USP11 (ubiquitinyl hydrolase 1), Macaca fascicularis

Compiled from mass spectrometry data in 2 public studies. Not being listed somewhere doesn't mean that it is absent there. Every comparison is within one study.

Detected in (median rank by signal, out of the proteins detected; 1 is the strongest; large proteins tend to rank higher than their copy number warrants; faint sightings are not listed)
• sperm: #960 of 1500 (1 study)
• cerebral cortex: #2600 of 5300 (1 study)
• spinal cord: #3000 of 5200 (1 study)